Saccharomyces cerevisiae FCF2 – rRNA-processing protein FCF2

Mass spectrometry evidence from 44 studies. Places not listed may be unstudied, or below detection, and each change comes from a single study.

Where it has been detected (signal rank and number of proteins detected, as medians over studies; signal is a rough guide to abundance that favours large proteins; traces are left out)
- cultured cells	#1700 of 3600 (38 studies, middle half 1400 to 1900)

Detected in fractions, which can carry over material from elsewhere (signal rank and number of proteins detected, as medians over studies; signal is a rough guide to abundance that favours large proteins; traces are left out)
- cultured cells, 78,000 g pellet	#510 of 2800 (1 study)
- cultured cells, chromatin	#750 of 4300 (2 studies, 600 to 900)
- cultured cells, 24,000 g pellet	#820 of 3400 (1 study)

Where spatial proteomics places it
- nucleus	yeast cells

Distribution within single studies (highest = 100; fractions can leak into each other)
- fractions of cultured cells: ER membranes, Rtn1 immunoisolation 100, crude membranes 73, whole 36, carbonate-washed membranes 30
- fractions of cultured cells: 30 kDa filter retentate 100, 100 kDa filter retentate 36, 50 kDa filter retentate 29
- fractions of cultured cells: 78,000 g pellet 100, 24,000 g pellet 71, 12,000 g pellet 46, 1,000 g pellet 41, down to cytosol 25

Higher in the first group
- Saccharomyces cerevisiae cells; 2 h recovery vs YPE growth, wild type: 1.9× (n=3)

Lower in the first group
- wild-type Saccharomyces cerevisiae cells grown in SCD medium; tunicamycin (4 h) vs untreated: 3.1× (n=4)
- wild-type Saccharomyces cerevisiae cells grown in SCD medium; rpn4 deletion vs wild type, both untreated: 1.6× (n=4)
- wild-type Saccharomyces cerevisiae cells grown in SCD medium; tunicamycin (4 h) vs untreated, in rpn4 deletion cells: 3.5× (n=4)
- chromatin fraction of alpha-factor G1-arrested Saccharomyces cerevisiae cells; Zeocin vs untreated, in wild-type cells: 1.8× (n=3)
- Saccharomyces cerevisiae cells; 42 °C for 60 min vs 25 °C, Hsf1-depleted Msn2/4-deleted cells: 2× (n=3)
- Saccharomyces cerevisiae anchor-away strain cells; 42 °C for 30 min vs 25 °C, Hsf1-depleted Msn2/4-deleted cells: 1.9× (n=3)
- clarified lysate of Saccharomyces cerevisiae BY4742 cells from log-phase culture; desiccated and rehydrated soluble fraction vs total lysate: 1.6× (n=3)

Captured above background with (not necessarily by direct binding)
- anti-GFP pull-downs from rapamycin-treated Saccharomyces cerevisiae cells; eGFP-Atg8 pull-down (wild-type Ede1) vs untagged control: 9.1× (n=4)
- anti-GFP pull-downs from rapamycin-treated Saccharomyces cerevisiae cells; eGFP-Atg8 pull-down (Ede1 AIM mutant) vs untagged control: 14× (n=4)
- GFP-Trap pull-downs from baker's yeast cells; Pwp2-GFP pull-down vs GFP alone, both with empty vector: 28× (n=4)
- GFP-Trap pull-downs from baker's yeast cells; Utp18-GFP pull-down vs GFP alone, both with empty vector: 20× (n=4)